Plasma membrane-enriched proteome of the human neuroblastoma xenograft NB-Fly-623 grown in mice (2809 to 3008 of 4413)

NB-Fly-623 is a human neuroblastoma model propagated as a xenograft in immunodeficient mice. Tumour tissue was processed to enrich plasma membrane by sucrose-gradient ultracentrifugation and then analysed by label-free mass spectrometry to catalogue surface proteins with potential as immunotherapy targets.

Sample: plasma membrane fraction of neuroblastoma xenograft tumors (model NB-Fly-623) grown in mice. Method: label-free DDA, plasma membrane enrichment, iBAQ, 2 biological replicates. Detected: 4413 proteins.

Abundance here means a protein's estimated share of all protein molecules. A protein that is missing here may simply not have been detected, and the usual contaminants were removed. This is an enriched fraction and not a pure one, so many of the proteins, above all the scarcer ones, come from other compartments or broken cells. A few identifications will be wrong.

{"rank": 2809, "gene_name": "SCPEP1", "description": "Retinoid-inducible serine carboxypeptidase", "abundance (ppm)": 10, "detected_in": "2/2"}
{"rank": 2810, "gene_name": "ITGB3", "description": "Integrin beta-3", "abundance (ppm)": 10, "detected_in": "2/2"}
{"rank": 2811, "gene_name": "SLC12A6", "description": "Solute carrier family 12 member 6", "abundance (ppm)": 10, "detected_in": "2/2"}
{"rank": 2812, "gene_name": "TTC9B", "description": "Tetratricopeptide repeat protein 9B", "abundance (ppm)": 10, "detected_in": "2/2"}
{"rank": 2813, "gene_name": "MCRIP1", "description": "Mapk-regulated corepressor-interacting protein 1", "abundance (ppm)": 10, "detected_in": "2/2"}
{"rank": 2814, "gene_name": "POMK", "description": "Protein O-mannose kinase", "abundance (ppm)": 10, "detected_in": "2/2"}
{"rank": 2815, "gene_name": "DENND10", "description": "DENN domain-containing protein 10", "abundance (ppm)": 10, "detected_in": "2/2"}
{"rank": 2816, "gene_name": "MAN1B1", "description": "Endoplasmic reticulum mannosyl-oligosaccharide 1,2-alpha-mannosidase", "abundance (ppm)": 10, "detected_in": "2/2"}
{"rank": 2817, "gene_name": "PIH1D1", "description": "PIH1 domain-containing protein 1", "abundance (ppm)": 10, "detected_in": "2/2"}
{"rank": 2818, "gene_name": "NUP107", "description": "Nuclear pore complex protein Nup107", "abundance (ppm)": 10, "detected_in": "2/2"}
{"rank": 2819, "gene_name": "FAM3A", "description": "Protein FAM3A", "abundance (ppm)": 10, "detected_in": "1/2"}
{"rank": 2820, "gene_name": "AHNAK", "description": "Neuroblast differentiation-associated protein AHNAK", "abundance (ppm)": 10, "detected_in": "2/2"}
{"rank": 2821, "gene_name": "ASAP1", "description": "Arf-GAP with SH3 domain, ANK repeat and PH domain-containing protein 1", "abundance (ppm)": 10, "detected_in": "2/2"}
{"rank": 2822, "gene_name": "PLIN1", "description": "Perilipin-1", "abundance (ppm)": 10, "detected_in": "2/2"}
{"rank": 2823, "gene_name": "TMEM50A", "description": "Transmembrane protein 50A", "abundance (ppm)": 10, "detected_in": "1/2"}
{"rank": 2824, "gene_name": "SERPING1", "description": "Plasma protease C1 inhibitor", "abundance (ppm)": 10, "detected_in": "1/2"}
{"rank": 2825, "gene_name": "ADPGK", "description": "ADP-dependent glucokinase", "abundance (ppm)": 10, "detected_in": "2/2"}
{"rank": 2826, "gene_name": "HDHD2", "description": "Haloacid dehalogenase-like hydrolase domain-containing protein 2", "abundance (ppm)": 10, "detected_in": "2/2"}
{"rank": 2827, "gene_name": "HP1BP3", "description": "Heterochromatin protein 1-binding protein 3", "abundance (ppm)": 10, "detected_in": "2/2"}
{"rank": 2828, "gene_name": "ARHGAP21", "description": "Rho GTPase-activating protein 21", "abundance (ppm)": 10, "detected_in": "2/2"}
{"rank": 2829, "gene_name": "CD58", "description": "Lymphocyte function-associated antigen 3", "abundance (ppm)": 10, "detected_in": "1/2"}
{"rank": 2830, "gene_name": "CYBC1", "description": "Cytochrome b-245 chaperone 1", "abundance (ppm)": 10, "detected_in": "1/2"}
{"rank": 2831, "gene_name": "MRPL50", "description": "Large ribosomal subunit protein mL50", "abundance (ppm)": 10, "detected_in": "2/2"}
{"rank": 2832, "gene_name": "FBXL2", "description": "F-box/LRR-repeat protein 2", "abundance (ppm)": 9.9, "detected_in": "1/2"}
{"rank": 2833, "gene_name": "CMTM3", "description": "CKLF-like MARVEL transmembrane domain-containing protein 3", "abundance (ppm)": 9.9, "detected_in": "2/2"}
{"rank": 2834, "gene_name": "ZDHHC5", "description": "Palmitoyltransferase ZDHHC5", "abundance (ppm)": 9.9, "detected_in": "2/2"}
{"rank": 2835, "gene_name": "FKBP9", "description": "Peptidyl-prolyl cis-trans isomerase FKBP9", "abundance (ppm)": 9.9, "detected_in": "2/2"}
{"rank": 2836, "gene_name": "CLSTN3", "description": "Calsyntenin-3", "abundance (ppm)": 9.9, "detected_in": "2/2"}
{"rank": 2837, "gene_name": "HPF1", "description": "Histone PARylation factor 1", "abundance (ppm)": 9.9, "detected_in": "2/2"}
{"rank": 2838, "gene_name": "OGFR", "description": "Opioid growth factor receptor", "abundance (ppm)": 9.9, "detected_in": "2/2"}
{"rank": 2839, "gene_name": "CREB1", "description": "Cyclic AMP-responsive element-binding protein 1", "abundance (ppm)": 9.8, "detected_in": "1/2"}
{"rank": 2840, "gene_name": "EXOC6", "description": "Exocyst complex component 6", "abundance (ppm)": 9.8, "detected_in": "2/2"}
{"rank": 2841, "gene_name": "SNX9", "description": "Sorting nexin-9", "abundance (ppm)": 9.8, "detected_in": "2/2"}
{"rank": 2842, "gene_name": "HTT", "description": "Huntingtin", "abundance (ppm)": 9.8, "detected_in": "2/2"}
{"rank": 2843, "gene_name": "MYO6", "description": "Unconventional myosin-VI", "abundance (ppm)": 9.7, "detected_in": "2/2"}
{"rank": 2844, "gene_name": "RRM2", "description": "Ribonucleoside-diphosphate reductase subunit M2", "abundance (ppm)": 9.7, "detected_in": "2/2"}
{"rank": 2845, "gene_name": "APOO", "description": "MICOS complex subunit MIC26", "abundance (ppm)": 9.7, "detected_in": "1/2"}
{"rank": 2846, "gene_name": "HMGCS1", "description": "Hydroxymethylglutaryl-CoA synthase, cytoplasmic", "abundance (ppm)": 9.7, "detected_in": "2/2"}
{"rank": 2847, "gene_name": "ACBD7", "description": "Acyl-CoA-binding domain-containing protein 7", "abundance (ppm)": 9.7, "detected_in": "1/2"}
{"rank": 2848, "gene_name": "KLC2", "description": "Kinesin light chain 2", "abundance (ppm)": 9.7, "detected_in": "2/2"}
{"rank": 2849, "gene_name": "POLR2L", "description": "DNA-directed RNA polymerases I, II, and III subunit RPABC5", "abundance (ppm)": 9.7, "detected_in": "1/2"}
{"rank": 2850, "gene_name": "NACAD", "description": "NAC-alpha domain-containing protein 1", "abundance (ppm)": 9.7, "detected_in": "2/2"}
{"rank": 2851, "gene_name": "NELFE", "description": "Negative elongation factor E", "abundance (ppm)": 9.6, "detected_in": "2/2"}
{"rank": 2852, "gene_name": "RBM3", "description": "RNA-binding protein 3", "abundance (ppm)": 9.6, "detected_in": "1/2"}
{"rank": 2853, "gene_name": "PROCR", "description": "Endothelial protein C receptor", "abundance (ppm)": 9.6, "detected_in": "2/2"}
{"rank": 2854, "gene_name": "DRG2", "description": "Developmentally-regulated GTP-binding protein 2", "abundance (ppm)": 9.6, "detected_in": "2/2"}
{"rank": 2855, "gene_name": "DPP7", "description": "Dipeptidyl peptidase 2", "abundance (ppm)": 9.6, "detected_in": "2/2"}
{"rank": 2856, "gene_name": "VCPIP1", "description": "Deubiquitinating protein VCPIP1", "abundance (ppm)": 9.5, "detected_in": "2/2"}
{"rank": 2857, "gene_name": "NDUFB7", "description": "NADH dehydrogenase [ubiquinone] 1 beta subcomplex subunit 7", "abundance (ppm)": 9.5, "detected_in": "1/2"}
{"rank": 2858, "gene_name": "DHCR24", "description": "Delta(24)-sterol reductase", "abundance (ppm)": 9.5, "detected_in": "2/2"}
{"rank": 2859, "gene_name": "EPB41L5", "description": "Band 4.1-like protein 5", "abundance (ppm)": 9.5, "detected_in": "2/2"}
{"rank": 2860, "gene_name": "SMARCC2", "description": "SWI/SNF complex subunit SMARCC2", "abundance (ppm)": 9.5, "detected_in": "2/2"}
{"rank": 2861, "gene_name": "OPRD1", "description": "Delta-type opioid receptor", "abundance (ppm)": 9.5, "detected_in": "2/2"}
{"rank": 2862, "gene_name": "SEC24B", "description": "Protein transport protein Sec24B", "abundance (ppm)": 9.5, "detected_in": "2/2"}
{"rank": 2863, "gene_name": "HPCA", "description": "Neuron-specific calcium-binding protein hippocalcin", "abundance (ppm)": 9.5, "detected_in": "2/2"}
{"rank": 2864, "gene_name": "ADCYAP1R1", "description": "Pituitary adenylate cyclase-activating polypeptide type I receptor", "abundance (ppm)": 9.5, "detected_in": "1/2"}
{"rank": 2865, "gene_name": "CFAP20", "description": "Cilia- and flagella-associated protein 20", "abundance (ppm)": 9.5, "detected_in": "1/2"}
{"rank": 2866, "gene_name": "GTF2F1", "description": "General transcription factor IIF subunit 1", "abundance (ppm)": 9.5, "detected_in": "2/2"}
{"rank": 2867, "gene_name": "ZDHHC18", "description": "Palmitoyltransferase ZDHHC18", "abundance (ppm)": 9.5, "detected_in": "2/2"}
{"rank": 2868, "gene_name": "GAB2", "description": "GRB2-associated-binding protein 2", "abundance (ppm)": 9.4, "detected_in": "2/2"}
{"rank": 2869, "gene_name": "TCEAL4", "description": "Transcription elongation factor A protein-like 4", "abundance (ppm)": 9.4, "detected_in": "2/2"}
{"rank": 2870, "gene_name": "USP30", "description": "Ubiquitin carboxyl-terminal hydrolase 30", "abundance (ppm)": 9.4, "detected_in": "2/2"}
{"rank": 2871, "gene_name": "URB2", "description": "Unhealthy ribosome biogenesis protein 2 homolog", "abundance (ppm)": 9.4, "detected_in": "1/2"}
{"rank": 2872, "gene_name": "RO60", "description": "RNA-binding protein RO60", "abundance (ppm)": 9.4, "detected_in": "2/2"}
{"rank": 2873, "gene_name": "AAR2", "description": "Protein AAR2 homolog", "abundance (ppm)": 9.4, "detected_in": "2/2"}
{"rank": 2874, "gene_name": "ALAD", "description": "Delta-aminolevulinic acid dehydratase", "abundance (ppm)": 9.4, "detected_in": "2/2"}
{"rank": 2875, "gene_name": "CEP97", "description": "Centrosomal protein of 97 kDa", "abundance (ppm)": 9.4, "detected_in": "2/2"}
{"rank": 2876, "gene_name": "RABGEF1", "description": "Rab5 GDP/GTP exchange factor", "abundance (ppm)": 9.4, "detected_in": "2/2"}
{"rank": 2877, "gene_name": "PTGR1", "description": "Prostaglandin reductase 1", "abundance (ppm)": 9.3, "detected_in": "2/2"}
{"rank": 2878, "gene_name": "NOS1AP", "description": "Carboxyl-terminal PDZ ligand of neuronal nitric oxide synthase protein", "abundance (ppm)": 9.3, "detected_in": "2/2"}
{"rank": 2879, "gene_name": "HIF1AN", "description": "Hypoxia-inducible factor 1-alpha inhibitor", "abundance (ppm)": 9.3, "detected_in": "2/2"}
{"rank": 2880, "gene_name": "MAPRE3", "description": "Microtubule-associated protein RP/EB family member 3", "abundance (ppm)": 9.3, "detected_in": "2/2"}
{"rank": 2881, "gene_name": "SPG21", "description": "Maspardin", "abundance (ppm)": 9.3, "detected_in": "2/2"}
{"rank": 2882, "gene_name": "LONP1", "description": "Lon protease homolog, mitochondrial", "abundance (ppm)": 9.3, "detected_in": "2/2"}
{"rank": 2883, "gene_name": "HGH1", "description": "Protein HGH1 homolog", "abundance (ppm)": 9.2, "detected_in": "2/2"}
{"rank": 2884, "gene_name": "NIPA1", "description": "Magnesium transporter NIPA1", "abundance (ppm)": 9.2, "detected_in": "1/2"}
{"rank": 2885, "gene_name": "RPL22L1", "description": "Ribosomal protein eL22-like", "abundance (ppm)": 9.2, "detected_in": "1/2"}
{"rank": 2886, "gene_name": "SERINC3", "description": "Serine incorporator 3", "abundance (ppm)": 9.2, "detected_in": "1/2"}
{"rank": 2887, "gene_name": "PGS1", "description": "CDP-diacylglycerol--glycerol-3-phosphate 3-phosphatidyltransferase, mitochondrial", "abundance (ppm)": 9.2, "detected_in": "2/2"}
{"rank": 2888, "gene_name": "NBEA", "description": "Neurobeachin", "abundance (ppm)": 9.2, "detected_in": "2/2"}
{"rank": 2889, "gene_name": "SF3B2", "description": "Splicing factor 3B subunit 2", "abundance (ppm)": 9.2, "detected_in": "2/2"}
{"rank": 2890, "gene_name": "CFDP1", "description": "Craniofacial development protein 1", "abundance (ppm)": 9.2, "detected_in": "2/2"}
{"rank": 2891, "gene_name": "SPRY4", "description": "Protein sprouty homolog 4", "abundance (ppm)": 9.1, "detected_in": "2/2"}
{"rank": 2892, "gene_name": "UBR4", "description": "E3 ubiquitin-protein ligase UBR4", "abundance (ppm)": 9.1, "detected_in": "2/2"}
{"rank": 2893, "gene_name": "PCDHGC4", "description": "Protocadherin gamma-C4", "abundance (ppm)": 9.1, "detected_in": "2/2"}
{"rank": 2894, "gene_name": "SMARCA5", "description": "SWI/SNF-related matrix-associated actin-dependent regulator of chromatin subfamily A member 5", "abundance (ppm)": 9, "detected_in": "2/2"}
{"rank": 2895, "gene_name": "C1orf43", "description": "Protein C1orf43", "abundance (ppm)": 9, "detected_in": "2/2"}
{"rank": 2896, "gene_name": "HARS2", "description": "Histidine--tRNA ligase, mitochondrial", "abundance (ppm)": 9, "detected_in": "2/2"}
{"rank": 2897, "gene_name": "SF3A1", "description": "Splicing factor 3A subunit 1", "abundance (ppm)": 9, "detected_in": "2/2"}
{"rank": 2898, "gene_name": "GLA", "description": "Alpha-galactosidase A", "abundance (ppm)": 9, "detected_in": "2/2"}
{"rank": 2899, "gene_name": "ENSA", "description": "Alpha-endosulfine", "abundance (ppm)": 9, "detected_in": "2/2"}
{"rank": 2900, "gene_name": "TSNAX", "description": "Translin-associated protein X", "abundance (ppm)": 9, "detected_in": "2/2"}
{"rank": 2901, "gene_name": "KCMF1", "description": "E3 ubiquitin-protein ligase KCMF1", "abundance (ppm)": 9, "detected_in": "2/2"}
{"rank": 2902, "gene_name": "ADAMTS4", "description": "A disintegrin and metalloproteinase with thrombospondin motifs 4", "abundance (ppm)": 8.9, "detected_in": "2/2"}
{"rank": 2903, "gene_name": "NT5C2", "description": "Cytosolic purine 5'-nucleotidase", "abundance (ppm)": 8.9, "detected_in": "2/2"}
{"rank": 2904, "gene_name": "SLCO3A1", "description": "Solute carrier organic anion transporter family member 3A1", "abundance (ppm)": 8.9, "detected_in": "2/2"}
{"rank": 2905, "gene_name": "AARSD1", "description": "Alanyl-tRNA editing protein Aarsd1", "abundance (ppm)": 8.9, "detected_in": "2/2"}
{"rank": 2906, "gene_name": "MRPL53", "description": "Large ribosomal subunit protein mL53", "abundance (ppm)": 8.9, "detected_in": "1/2"}
{"rank": 2907, "gene_name": "COG2", "description": "Conserved oligomeric Golgi complex subunit 2", "abundance (ppm)": 8.9, "detected_in": "2/2"}
{"rank": 2908, "gene_name": "OS9", "description": "Protein OS-9", "abundance (ppm)": 8.8, "detected_in": "2/2"}
{"rank": 2909, "gene_name": "MGAT5", "description": "Alpha-1,6-mannosylglycoprotein 6-beta-N-acetylglucosaminyltransferase A", "abundance (ppm)": 8.8, "detected_in": "2/2"}
{"rank": 2910, "gene_name": "MANEAL", "description": "Glycoprotein endo-alpha-1,2-mannosidase-like protein", "abundance (ppm)": 8.8, "detected_in": "2/2"}
{"rank": 2911, "gene_name": "SIRT2", "description": "NAD-dependent protein deacetylase sirtuin-2", "abundance (ppm)": 8.8, "detected_in": "2/2"}
{"rank": 2912, "gene_name": "CELF3", "description": "CUGBP Elav-like family member 3", "abundance (ppm)": 8.8, "detected_in": "1/2"}
{"rank": 2913, "gene_name": "SNF8", "description": "Vacuolar-sorting protein SNF8", "abundance (ppm)": 8.8, "detected_in": "1/2"}
{"rank": 2914, "gene_name": "SMAP1", "description": "Stromal membrane-associated protein 1", "abundance (ppm)": 8.8, "detected_in": "2/2"}
{"rank": 2915, "gene_name": "PPP1R2B/PPP1R2", "description": "Protein phosphatase inhibitor 2 family member B", "abundance (ppm)": 8.7, "detected_in": "2/2"}
{"rank": 2916, "gene_name": "CFAP298", "description": "Cilia- and flagella-associated protein 298", "abundance (ppm)": 8.7, "detected_in": "1/2"}
{"rank": 2917, "gene_name": "EPB41L2", "description": "Band 4.1-like protein 2", "abundance (ppm)": 8.7, "detected_in": "2/2"}
{"rank": 2918, "gene_name": "PSD3", "description": "PH and SEC7 domain-containing protein 3", "abundance (ppm)": 8.7, "detected_in": "1/2"}
{"rank": 2919, "gene_name": "CRELD2", "description": "Protein disulfide isomerase CRELD2", "abundance (ppm)": 8.7, "detected_in": "2/2"}
{"rank": 2920, "gene_name": "PNKD", "description": "Probable thioesterase PNKD", "abundance (ppm)": 8.7, "detected_in": "2/2"}
{"rank": 2921, "gene_name": "HNRNPLL", "description": "Heterogeneous nuclear ribonucleoprotein L-like", "abundance (ppm)": 8.7, "detected_in": "2/2"}
{"rank": 2922, "gene_name": "MRPL49", "description": "Large ribosomal subunit protein mL49", "abundance (ppm)": 8.7, "detected_in": "2/2"}
{"rank": 2923, "gene_name": "TXNDC9", "description": "Thioredoxin domain-containing protein 9", "abundance (ppm)": 8.7, "detected_in": "1/2"}
{"rank": 2924, "gene_name": "TUBGCP3", "description": "Gamma-tubulin complex component 3", "abundance (ppm)": 8.7, "detected_in": "2/2"}
{"rank": 2925, "gene_name": "PCDHB13", "description": "Protocadherin beta-13", "abundance (ppm)": 8.6, "detected_in": "2/2"}
{"rank": 2926, "gene_name": "LMF2", "description": "Lipase maturation factor 2", "abundance (ppm)": 8.6, "detected_in": "2/2"}
{"rank": 2927, "gene_name": "PDE2A", "description": "cGMP-dependent 3',5'-cyclic phosphodiesterase", "abundance (ppm)": 8.6, "detected_in": "2/2"}
{"rank": 2928, "gene_name": "ATAD3A", "description": "ATPase family AAA domain-containing protein 3A", "abundance (ppm)": 8.6, "detected_in": "2/2"}
{"rank": 2929, "gene_name": "NEDD4L", "description": "E3 ubiquitin-protein ligase NEDD4-like", "abundance (ppm)": 8.6, "detected_in": "2/2"}
{"rank": 2930, "gene_name": "SH3BP4", "description": "SH3 domain-binding protein 4", "abundance (ppm)": 8.6, "detected_in": "2/2"}
{"rank": 2931, "gene_name": "SLC29A2", "description": "Equilibrative nucleoside transporter 2", "abundance (ppm)": 8.6, "detected_in": "2/2"}
{"rank": 2932, "gene_name": "TRAPPC13", "description": "Trafficking protein particle complex subunit 13", "abundance (ppm)": 8.6, "detected_in": "2/2"}
{"rank": 2933, "gene_name": "PPP1R18", "description": "Phostensin", "abundance (ppm)": 8.6, "detected_in": "2/2"}
{"rank": 2934, "gene_name": "C2orf72", "description": "Uncharacterized protein C2orf72", "abundance (ppm)": 8.6, "detected_in": "2/2"}
{"rank": 2935, "gene_name": "CHPF", "description": "Chondroitin sulfate synthase 2", "abundance (ppm)": 8.6, "detected_in": "1/2"}
{"rank": 2936, "gene_name": "MTCH1", "description": "Mitochondrial carrier homolog 1", "abundance (ppm)": 8.6, "detected_in": "2/2"}
{"rank": 2937, "gene_name": "SYVN1", "description": "E3 ubiquitin-protein ligase synoviolin", "abundance (ppm)": 8.5, "detected_in": "2/2"}
{"rank": 2938, "gene_name": "SAMHD1", "description": "Deoxynucleoside triphosphate triphosphohydrolase SAMHD1", "abundance (ppm)": 8.5, "detected_in": "2/2"}
{"rank": 2939, "gene_name": "WFS1", "description": "Wolframin", "abundance (ppm)": 8.5, "detected_in": "2/2"}
{"rank": 2940, "gene_name": "NELFA", "description": "Negative elongation factor A", "abundance (ppm)": 8.5, "detected_in": "2/2"}
{"rank": 2941, "gene_name": "ACVR1", "description": "Activin receptor type-1", "abundance (ppm)": 8.5, "detected_in": "2/2"}
{"rank": 2942, "gene_name": "STX17", "description": "Syntaxin-17", "abundance (ppm)": 8.5, "detected_in": "2/2"}
{"rank": 2943, "gene_name": "BRCC3", "description": "Lys-63-specific deubiquitinase BRCC36", "abundance (ppm)": 8.5, "detected_in": "2/2"}
{"rank": 2944, "gene_name": "NIFK", "description": "MKI67 FHA domain-interacting nucleolar phosphoprotein", "abundance (ppm)": 8.5, "detected_in": "2/2"}
{"rank": 2945, "gene_name": "SLC35F2", "description": "Solute carrier family 35 member F2", "abundance (ppm)": 8.4, "detected_in": "2/2"}
{"rank": 2946, "gene_name": "PTDSS2", "description": "Phosphatidylserine synthase 2", "abundance (ppm)": 8.4, "detected_in": "2/2"}
{"rank": 2947, "gene_name": "RIMOC1", "description": "RAB7A-interacting MON1-CCZ1 complex subunit 1", "abundance (ppm)": 8.4, "detected_in": "2/2"}
{"rank": 2948, "gene_name": "POLR2J3/POLR2J2/POLR2J", "description": "DNA-directed RNA polymerase II subunit RPB11-b2", "abundance (ppm)": 8.4, "detected_in": "1/2"}
{"rank": 2949, "gene_name": "SRM", "description": "Spermidine synthase", "abundance (ppm)": 8.4, "detected_in": "2/2"}
{"rank": 2950, "gene_name": "WDR18", "description": "WD repeat-containing protein 18", "abundance (ppm)": 8.4, "detected_in": "1/2"}
{"rank": 2951, "gene_name": "EPN1", "description": "Epsin-1", "abundance (ppm)": 8.4, "detected_in": "2/2"}
{"rank": 2952, "gene_name": "PRUNE1", "description": "Exopolyphosphatase PRUNE1", "abundance (ppm)": 8.4, "detected_in": "2/2"}
{"rank": 2953, "gene_name": "TM2D3", "description": "TM2 domain-containing protein 3", "abundance (ppm)": 8.4, "detected_in": "1/2"}
{"rank": 2954, "gene_name": "FN1", "description": "Fibronectin", "abundance (ppm)": 8.3, "detected_in": "2/2"}
{"rank": 2955, "gene_name": "PGAP1", "description": "GPI inositol-deacylase", "abundance (ppm)": 8.3, "detected_in": "2/2"}
{"rank": 2956, "gene_name": "TP53I11", "description": "Tumor protein p53-inducible protein 11", "abundance (ppm)": 8.3, "detected_in": "1/2"}
{"rank": 2957, "gene_name": "STAM2", "description": "Signal transducing adapter molecule 2", "abundance (ppm)": 8.3, "detected_in": "1/2"}
{"rank": 2958, "gene_name": "ACO2", "description": "Aconitate hydratase, mitochondrial", "abundance (ppm)": 8.3, "detected_in": "2/2"}
{"rank": 2959, "gene_name": "FAM98B", "description": "Protein FAM98B", "abundance (ppm)": 8.3, "detected_in": "2/2"}
{"rank": 2960, "gene_name": "RPRD1B", "description": "Regulation of nuclear pre-mRNA domain-containing protein 1B", "abundance (ppm)": 8.2, "detected_in": "2/2"}
{"rank": 2961, "gene_name": "B4GALNT1", "description": "Beta-1,4 N-acetylgalactosaminyltransferase 1", "abundance (ppm)": 8.2, "detected_in": "2/2"}
{"rank": 2962, "gene_name": "SUMF2", "description": "Inactive C-alpha-formylglycine-generating enzyme 2", "abundance (ppm)": 8.2, "detected_in": "2/2"}
{"rank": 2963, "gene_name": "KCNQ5", "description": "Potassium voltage-gated channel subfamily KQT member 5", "abundance (ppm)": 8.2, "detected_in": "2/2"}
{"rank": 2964, "gene_name": "TBK1", "description": "Serine/threonine-protein kinase TBK1", "abundance (ppm)": 8.2, "detected_in": "2/2"}
{"rank": 2965, "gene_name": "PPIH", "description": "Peptidyl-prolyl cis-trans isomerase H", "abundance (ppm)": 8.2, "detected_in": "2/2"}
{"rank": 2966, "gene_name": "ACACA", "description": "Acetyl-CoA carboxylase 1", "abundance (ppm)": 8.2, "detected_in": "2/2"}
{"rank": 2967, "gene_name": "INSR", "description": "Insulin receptor", "abundance (ppm)": 8.2, "detected_in": "2/2"}
{"rank": 2968, "gene_name": "PGM3", "description": "Phosphoacetylglucosamine mutase", "abundance (ppm)": 8.1, "detected_in": "2/2"}
{"rank": 2969, "gene_name": "NHLRC2", "description": "NHL repeat-containing protein 2", "abundance (ppm)": 8.1, "detected_in": "2/2"}
{"rank": 2970, "gene_name": "PTPN23", "description": "Tyrosine-protein phosphatase non-receptor type 23", "abundance (ppm)": 8.1, "detected_in": "2/2"}
{"rank": 2971, "gene_name": "CBFB", "description": "Core-binding factor subunit beta", "abundance (ppm)": 8.1, "detected_in": "1/2"}
{"rank": 2972, "gene_name": "MRC1", "description": "Macrophage mannose receptor 1", "abundance (ppm)": 8.1, "detected_in": "2/2"}
{"rank": 2973, "gene_name": "EIF2B3", "description": "Translation initiation factor eIF2B subunit gamma", "abundance (ppm)": 8.1, "detected_in": "2/2"}
{"rank": 2974, "gene_name": "STAT1", "description": "Signal transducer and activator of transcription 1-alpha/beta", "abundance (ppm)": 8.1, "detected_in": "2/2"}
{"rank": 2975, "gene_name": "DISP2", "description": "Protein dispatched homolog 2", "abundance (ppm)": 8.1, "detected_in": "2/2"}
{"rank": 2976, "gene_name": "TMEM101", "description": "Transmembrane protein 101", "abundance (ppm)": 8.1, "detected_in": "1/2"}
{"rank": 2977, "gene_name": "NAA15", "description": "N-alpha-acetyltransferase 15, NatA auxiliary subunit", "abundance (ppm)": 8.1, "detected_in": "2/2"}
{"rank": 2978, "gene_name": "LRRC15", "description": "Leucine-rich repeat-containing protein 15", "abundance (ppm)": 8, "detected_in": "2/2"}
{"rank": 2979, "gene_name": "C1GALT1C1", "description": "C1GALT1-specific chaperone 1", "abundance (ppm)": 8, "detected_in": "1/2"}
{"rank": 2980, "gene_name": "NUP210", "description": "Nuclear pore membrane glycoprotein 210", "abundance (ppm)": 8, "detected_in": "2/2"}
{"rank": 2981, "gene_name": "TK1", "description": "Thymidine kinase, cytosolic", "abundance (ppm)": 8, "detected_in": "1/2"}
{"rank": 2982, "gene_name": "PCDHB3", "description": "Protocadherin beta-3", "abundance (ppm)": 8, "detected_in": "2/2"}
{"rank": 2983, "gene_name": "BDH2", "description": "Dehydrogenase/reductase SDR family member 6", "abundance (ppm)": 8, "detected_in": "2/2"}
{"rank": 2984, "gene_name": "PRKAR2B", "description": "cAMP-dependent protein kinase type II-beta regulatory subunit", "abundance (ppm)": 8, "detected_in": "2/2"}
{"rank": 2985, "gene_name": "ASPH", "description": "Aspartyl/asparaginyl beta-hydroxylase", "abundance (ppm)": 8, "detected_in": "2/2"}
{"rank": 2986, "gene_name": "DAG1", "description": "Dystroglycan 1", "abundance (ppm)": 8, "detected_in": "2/2"}
{"rank": 2987, "gene_name": "WASH6P", "description": "WAS protein family homolog 6", "abundance (ppm)": 8, "detected_in": "1/2"}
{"rank": 2988, "gene_name": "NHERF2", "description": "Na(+)/H(+) exchange regulatory cofactor NHE-RF2", "abundance (ppm)": 8, "detected_in": "2/2"}
{"rank": 2989, "gene_name": "SPPL3", "description": "Signal peptide peptidase-like 3", "abundance (ppm)": 7.9, "detected_in": "2/2"}
{"rank": 2990, "gene_name": "MTOR", "description": "Serine/threonine-protein kinase mTOR", "abundance (ppm)": 7.9, "detected_in": "2/2"}
{"rank": 2991, "gene_name": "ITGA7", "description": "Integrin alpha-7", "abundance (ppm)": 7.9, "detected_in": "2/2"}
{"rank": 2992, "gene_name": "RHOU", "description": "Rho-related GTP-binding protein RhoU", "abundance (ppm)": 7.9, "detected_in": "2/2"}
{"rank": 2993, "gene_name": "CHIC2", "description": "Cysteine-rich hydrophobic domain-containing protein 2", "abundance (ppm)": 7.9, "detected_in": "1/2"}
{"rank": 2994, "gene_name": "RIPK1", "description": "Receptor-interacting serine/threonine-protein kinase 1", "abundance (ppm)": 7.9, "detected_in": "2/2"}
{"rank": 2995, "gene_name": "ADSL", "description": "Adenylosuccinate lyase", "abundance (ppm)": 7.8, "detected_in": "2/2"}
{"rank": 2996, "gene_name": "ADO", "description": "2-aminoethanethiol dioxygenase", "abundance (ppm)": 7.8, "detected_in": "2/2"}
{"rank": 2997, "gene_name": "LUC7L3", "description": "Luc7-like protein 3", "abundance (ppm)": 7.8, "detected_in": "2/2"}
{"rank": 2998, "gene_name": "ANXA3", "description": "Annexin A3", "abundance (ppm)": 7.8, "detected_in": "2/2"}
{"rank": 2999, "gene_name": "YARS1", "description": "Tyrosine--tRNA ligase, cytoplasmic", "abundance (ppm)": 7.8, "detected_in": "2/2"}
{"rank": 3000, "gene_name": "PTPRG", "description": "Receptor-type tyrosine-protein phosphatase gamma", "abundance (ppm)": 7.8, "detected_in": "2/2"}
{"rank": 3001, "gene_name": "SF3A3", "description": "Splicing factor 3A subunit 3", "abundance (ppm)": 7.8, "detected_in": "2/2"}
{"rank": 3002, "gene_name": "CERT1", "description": "Ceramide transfer protein", "abundance (ppm)": 7.8, "detected_in": "2/2"}
{"rank": 3003, "gene_name": "CBX1", "description": "Chromobox protein homolog 1", "abundance (ppm)": 7.8, "detected_in": "1/2"}
{"rank": 3004, "gene_name": "PLPPR2", "description": "Phospholipid phosphatase-related protein type 2", "abundance (ppm)": 7.8, "detected_in": "2/2"}
{"rank": 3005, "gene_name": "LPCAT4", "description": "Lysophospholipid acyltransferase LPCAT4", "abundance (ppm)": 7.8, "detected_in": "2/2"}
{"rank": 3006, "gene_name": "MYEF2", "description": "Myelin expression factor 2", "abundance (ppm)": 7.8, "detected_in": "2/2"}
{"rank": 3007, "gene_name": "ABCC4", "description": "ATP-binding cassette sub-family C member 4", "abundance (ppm)": 7.8, "detected_in": "2/2"}
{"rank": 3008, "gene_name": "UBQLN4", "description": "Ubiquilin-4", "abundance (ppm)": 7.8, "detected_in": "1/2"}